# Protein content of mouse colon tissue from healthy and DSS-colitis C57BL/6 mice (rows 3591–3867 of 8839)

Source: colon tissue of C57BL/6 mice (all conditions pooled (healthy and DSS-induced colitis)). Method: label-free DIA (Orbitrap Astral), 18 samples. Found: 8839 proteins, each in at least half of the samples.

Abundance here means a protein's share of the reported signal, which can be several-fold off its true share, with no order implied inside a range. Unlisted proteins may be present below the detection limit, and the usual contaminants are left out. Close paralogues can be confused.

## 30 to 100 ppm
AP2-associated protein kinase 1 (Aak1); Palmitoyl-protein thioesterase ABHD10, mitochondrial (Abhd10); Acyl-CoA dehydrogenase family member 10 (Acad10); Actin-related protein 10 (Actr10); Disintegrin and metalloproteinase domain-containing protein 9 (Adam9); Adhesion G protein-coupled receptor E5 (Adgre5); Adhesion G-protein coupled receptor G7 (Adgrg7); Protein argonaute-1 (Ago1); Alkyldihydroxyacetonephosphate synthase, peroxisomal (Agps); Allograft inflammatory factor 1 (Aif1); A-kinase anchor protein 13 (Akap13); Alpha-1,2-mannosyltransferase ALG9 (Alg9); Ankyrin repeat and SAM domain-containing protein 4B (Anks4b); Anoctamin-6 (Ano6); ADP-ribosylation factor GTPase-activating protein 1 (Arfgap1); ADP-ribosylation factor GTPase-activating protein 2 (Arfgap2); Activating signal cointegrator 1 complex subunit 2 (Ascc2); Set1/Ash2 histone methyltransferase complex subunit ASH2 (Ash2l).
Phospholipid-transporting ATPase IA (Atp8a1); Late secretory pathway protein AVL9 homolog (Avl9); Zinc-alpha-2-glycoprotein (Azgp1); Beta-1,4-galactosyltransferase 1 (B4galt1); Pre-mRNA-splicing factor SPF27 (Bcas2); Bisphosphoglycerate mutase (Bpgm); Golgi-resident adenosine 3',5'-bisphosphate 3'-phosphatase (Bpnt2); BRI3-binding protein (Bri3bp); Ribosome biogenesis protein BRX1 homolog (Brix1); Calcium/calmodulin-dependent protein kinase type 1D (Camk1d); Histone-arginine methyltransferase CARM1 (Carm1); Core-binding factor subunit beta (Cbfb); E3 ubiquitin-protein ligase CBL (Cbl); Parafibromin (Cdc73); Cilia- and flagella-associated protein 20 (Cfap20); Complement factor I (Cfi); CGG triplet repeat-binding protein 1 (Cggbp1); Chromogranin-A (Chga).
Neural cell adhesion molecule L1-like protein (Chl1); Cholesin (Chlsn); Rab proteins geranylgeranyltransferase component A 1 (Chm); Charged multivesicular body protein 1B1 (Chmp1b1); Calcineurin B homologous protein 2 (Chp2); COX assembly mitochondrial protein 2 homolog (Cmc2); CKLF-like MARVEL transmembrane domain-containing protein 6 (Cmtm6); Cap-specific mRNA (nucleoside-2'-O-)-methyltransferase 1 (Cmtr1); COMM domain-containing protein 8 (Commd8); Ubiquinone biosynthesis protein COQ4 homolog, mitochondrial (Coq4); Protein CREG1 (Creg1); Cartilage-associated protein (Crtap); Lariat debranching enzyme (Dbr1); Dephospho-CoA kinase domain-containing protein (Dcakd); DENN domain-containing protein 4C (Dennd4c); DnaJ homolog subfamily C member 16 (Dnajc16); DnaJ homolog subfamily C member 5 (Dnajc5); UDP-N-acetylglucosamine--dolichyl-phosphate N-acetylglucosaminephosphotransferase (Dpagt1).
EH domain-binding protein 1-like protein 1 (Ehbp1l1); Eukaryotic translation initiation factor 4 gamma 3 (Eif4g3); Zinc phosphodiesterase ELAC protein 2 (Elac2); ETS-related transcription factor Elf-1 (Elf1); Very long chain fatty acid elongase 1 (Elovl1); Very long chain fatty acid elongase 7 (Elovl7); ERI1 exoribonuclease 3 (Eri3); Transcription factor ETV6 (Etv6); Exocyst complex component 5 (Exoc5); Exosome complex component RRP40 (Exosc3); Exosome complex component RRP45 (Exosc9); Protein FAM114A2 (Fam114a2); Fetuin-B (Fetub); Fibroleukin (Fgl2); Filamin A-interacting protein 1-like (Filip1l); Formin-like protein 1 (Fmnl1); Formin-like protein 2 (Fmnl2); Fragile X messenger ribonucleoprotein 1 (Fmr1).
Polypeptide N-acetylgalactosaminyltransferase 2 (Galnt2); Galactose-1-phosphate uridylyltransferase (Galt); Transcriptional repressor p66 alpha (Gatad2a); Glyoxalase domain-containing protein 5 (Glod5); Transcription initiation factor IIB (Gtf2b); GTP-binding protein 1 (Gtpbp1); Glycogen [starch] synthase, muscle (Gys1); Holocytochrome c-type synthase (Hccs); Histone deacetylase 2 (Hdac2); E3 ubiquitin-protein ligase HECTD1 (Hectd1); 3'-5' exoribonuclease HELZ2 (Helz2); E3 ISG15--protein ligase Herc6 (Herc6); Hepatocyte nuclear factor 4-alpha (Hnf4a); Heat shock 70 kDa protein 13 (Hspa13); Interferon-induced transmembrane protein 3 (Ifitm3); Immunoglobulin-binding protein 1 (Igbp1); Immunoglobulin kappa variable 5-48 (Igkv5-48); Interferon regulatory factor 6 (Irf6).
Immunity-related GTPase family Q protein (Irgq); E3 ubiquitin-protein ligase Itchy (Itch); Integrin beta-5 (Itgb5); Protein IWS1 homolog (Iws1); Tyrosine-protein kinase JAK1 (Jak1); Serine beta-lactamase-like protein LACTB, mitochondrial (Lactb); Laminin subunit alpha-1 (Lama1); Ragulator complex protein LAMTOR1 (Lamtor1); Ragulator complex protein LAMTOR2 (Lamtor2); La-related protein 4B (Larp4b); G-protein coupled receptor-associated protein LMBRD2 (Lmbrd2); Lipase maturation factor 1 (Lmf1); Leucine-rich repeat-containing protein 57 (Lrrc57); Cell growth-regulating nucleolar protein (Lyar); Leucine zipper transcription factor-like protein 1 (Lztfl1); m-AAA protease-interacting protein 1, mitochondrial (Maip1); Endoplasmic reticulum mannosyl-oligosaccharide 1,2-alpha-mannosidase (Man1b1); Microtubule-associated protein RP/EB family member 3 (Mapre3).
Microtubule-associated protein tau (Mapt); Matrilin-2 (Matn2); Membrane-bound glycerophospholipid O-acyltransferase 1 (Mboat1); Multiple coagulation factor deficiency protein 2 homolog (Mcfd2); tRNA (guanine-N(7)-)-methyltransferase (Mettl1); Microfibrillar-associated protein 1A (Mfap1a); Alpha-1,3-mannosyl-glycoprotein 4-beta-N-acetylglucosaminyltransferase A (Mgat4a); Malonyl-CoA decarboxylase, mitochondrial (Mlycd); Methylmalonic aciduria type A homolog, mitochondrial (Mmaa); MMS19 nucleotide excision repair protein homolog (Mms19); Macrophage-expressed gene 1 protein (Mpeg1); Large ribosomal subunit protein uL1m (Mrpl1); Small ribosomal subunit protein uS10m (Mrps10); Small ribosomal subunit protein bS21m (Mrps21); Small ribosomal subunit protein uS3m (Mrps24); DNA mismatch repair protein Msh6 (Msh6); Unconventional myosin-Ig (Myo1g); N-alpha-acetyltransferase 40 (Naa40).
Napsin-A (Napsa); Neutral cholesterol ester hydrolase 1 (Nceh1); Nuclear receptor coactivator 5 (Ncoa5); Complex I intermediate-associated protein 30, mitochondrial (Ndufaf1); Adaptin ear-binding coat-associated protein 1 (Necap1); Serine/threonine-protein kinase Nek7 (Nek7); Nuclear factor NF-kappa-B p105 subunit (Nfkb1); NHS-like protein 3 (Nhsl3); Cytosolic Fe-S cluster assembly factor NUBP2 (Nubp2); Nuclear ubiquitous casein and cyclin-dependent kinase substrate 1 (Nucks1); Tudor-interacting repair regulator protein (Nudt16l1); Nuclear pore complex protein Nup107 (Nup107); Nuclear pore complex protein Nup214 (Nup214); Nuclear pore complex protein Nup88 (Nup88); Metalloendopeptidase OMA1, mitochondrial (Oma1); Oxidoreductase NAD-binding domain-containing protein 1 (Oxnad1); Serine/threonine-protein kinase PAK 4 (Pak4); Poly(A) polymerase alpha (Papola).
Partitioning defective 6 homolog gamma (Pard6g); PRKC apoptosis WT1 regulator protein (Pawr); Protein-L-isoaspartate O-methyltransferase domain-containing protein 1 (Pcmtd1); Sister chromatid cohesion protein PDS5 homolog A (Pds5a); Peroxisomal membrane protein PEX14 (Pex14); Pleckstrin homology-like domain family B member 1 (Phldb1); Phospholipase A and acyltransferase 3 (Plaat3); Putative phospholipase B-like 2 (Plbd2); 1-phosphatidylinositol 4,5-bisphosphate phosphodiesterase gamma-2 (Plcg2); 1-phosphatidylinositol 4,5-bisphosphate phosphodiesterase eta-1 (Plch1); Pancreatic triacylglycerol lipase (Pnlip); Protein O-glucosyltransferase 3 (Poglut3); DNA polymerase alpha catalytic subunit (Pola1); DNA-directed RNA polymerase II subunit RPB7 (Polr2g); DNA-directed RNA polymerase II subunit RPB11 (Polr2j); DNA-directed RNA polymerases I, II, and III subunit RPABC5 (Polr2l); Peptidyl-prolyl cis-trans isomerase C (Ppic); Serine/threonine-protein phosphatase 1 regulatory subunit 10 (Ppp1r10).
Serine/threonine-protein phosphatase 4 catalytic subunit (Ppp4c); cAMP-dependent protein kinase type II-beta regulatory subunit (Prkar2b); Pentatricopeptide repeat-containing protein 2, mitochondrial (Ptcd2); Tyrosine-protein phosphatase non-receptor type 9 (Ptpn9); Receptor-type tyrosine-protein phosphatase kappa (Ptprk); Pumilio homolog 2 (Pum2); Pseudouridylate synthase 1 homolog (Pus1); Uncharacterized protein C1orf198 homolog (Q8C3W1); Sulfhydryl oxidase 2 (Qsox2); Ras-related protein Rab-43 (Rab43); Ras-related protein Rab-8B (Rab8b); RAF proto-oncogene serine/threonine-protein kinase (Raf1); Ras-related protein Rap-2c (Rap2c); RNA-binding protein 15 (Rbm15); RNA-binding protein 26 (Rbm26); RNA-binding protein 7 (Rbm7); Ribonuclease H2 subunit A (Rnaseh2a); Ribonuclease H2 subunit C (Rnaseh2c).
E3 ubiquitin-protein ligase RNF186 (Rnf186); Ribosome production factor 2 homolog (Rpf2); Ras-related protein R-Ras2 (Rras2); Myotubularin-related protein 5 (Sbf1); SH3 and PX domain-containing protein 2B (Sh3pxd2b); Long-chain fatty acid transport protein 3 (Slc27a3); Acetyl-coenzyme A transporter 1 (Slc33a1); Equilibrative nucleobase transporter 1 (Slc43a3); Sodium/hydrogen exchanger 2 (Slc9a2); Essential MCU regulator, mitochondrial (Smdt1); Small integral membrane protein 20 (Smim20); Sorting nexin-4 (Snx4); Sterol O-acyltransferase 1 (Soat1); C-Jun-amino-terminal kinase-interacting protein 4 (Spag9); Kunitz-type protease inhibitor 1 (Spint1); Signal recognition particle 14 kDa protein (Srp14); Cohesin subunit SA-2 (Stag2); Signal transducing adapter molecule 1 (Stam).
STAM-binding protein (Stambp); Serine/threonine-protein kinase 38-like (Stk38l); Syntaxin-6 (Stx6); Syntaxin-binding protein 6 (Stxbp6); SUN domain-containing protein 1 (Sun1); Nesprin-1 (Syne1); Synaptopodin (Synpo); Synaptotagmin-2 (Syt2); SUZ RNA-binding domain-containing (Szrd1); Transcription initiation factor TFIID subunit 6 (Taf6); TRPM8 channel-associated factor 2 (Tcaf2); Tuftelin-interacting protein 11 (Tfip11); Thymocyte nuclear protein 1 (Thyn1); Bax inhibitor 1 (Tmbim6); Transmembrane protein 120A (Tmem120a); Thioredoxin-related transmembrane protein 4 (Tmx4); Transportin-2 (Tnpo2); Toll-interacting protein (Tollip).
TraB domain-containing protein (Trabd); Trafficking protein particle complex subunit 6B (Trappc6b); E3 ubiquitin-protein ligase TRIM56 (Trim56); Thyroid receptor-interacting protein 6 (Trip6); tRNA methyltransferase 10 homolog A (Trmt10a); tRNA (guanine(37)-N(1))-methyltransferase (Trmt5); Transient receptor potential cation channel subfamily M member 4 (Trpm4); Translin-associated protein X (Tsnax); Translocator protein (Tspo); Ubiquitin/ISG15-conjugating enzyme E2 L6 (Ube2l6); Ubiquitin conjugation factor E4 B (Ube4b); Protein unc-93 homolog B1 (Unc93b1); Uroporphyrinogen decarboxylase (Urod); Ubiquitin carboxyl-terminal hydrolase 24 (Usp24); Ubiquitin carboxyl-terminal hydrolase 8 (Usp8); Vacuole membrane protein 1 (Vmp1); Vacuolar protein sorting-associated protein 16 homolog (Vps16); Vacuolar protein sorting-associated protein 28 homolog (Vps28).
Vacuolar protein sorting-associated protein 51 homolog (Vps51); Vacuolar protein sorting-associated protein 53 homolog (Vps53); Tryptophan--tRNA ligase, mitochondrial (Wars2); WD repeat and HMG-box DNA-binding protein 1 (Wdhd1); WD repeat-containing protein 18 (Wdr18); Serine/threonine-protein kinase WNK1 (Wnk1); Pre-mRNA-splicing factor SYF1 (Xab2); Exportin-4 (Xpo4); Xyloside xylosyltransferase 1 (Xxylt1); Tyrosine--tRNA ligase, mitochondrial (Yars2); Zinc finger C2HC domain-containing protein 1A (Zc2hc1a); Zinc finger MYM-type protein 4 (Zmym4); NFX1-type zinc finger-containing protein 1 (Znfx1); Centromere/kinetochore protein zw10 homolog (Zw10).

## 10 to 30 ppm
Actin-binding LIM protein 1 (Ablim1); Acyl-coenzyme A thioesterase 2, mitochondrial (Acot2); Armadillo repeat-containing protein 8 (Armc8); Calcium-transporting ATPase type 2C member 2 (Atp2c2); ATP synthase mitochondrial F1 complex assembly factor 2 (Atpaf2); CDKN2A-interacting protein (Cdkn2aip); Chromatin target of PRMT1 protein (Chtop); Lipid scramblase CLPTM1L (Clptm1l); Conserved oligomeric Golgi complex subunit 8 (Cog8); Casein kinase I isoform delta (Csnk1d); Cleavage stimulation factor subunit 1 (Cstf1); Ferritin light chain 1 (Ftl1); N-acetylglucosamine-6-sulfatase (Gns); Porphobilinogen deaminase (Hmbs); Histone PARylation factor 1 (Hpf1); Intersectin-2 (Itsn2); Lipase maturation factor 2 (Lmf2); Leucine zipper protein 1 (Luzp1); Putative helicase MOV-10 (Mov10); Adaptin ear-binding coat-associated protein 2 (Necap2); Alpha-1-acid glycoprotein 2 (Orm2).
Ras-related protein Rap-2b (Rap2b); Secretory carrier-associated membrane protein 3 (Scamp3); Protein-associating with the carboxyl-terminal domain of ezrin (Scyl3); Protein sel-1 homolog 3 (Sel1l3); Sodium/myo-inositol cotransporter (Slc5a3); Sulfiredoxin-1 (Srxn1); Vesicle-associated membrane protein 7 (Vamp7); WD repeat-containing protein 11 (Wdr11).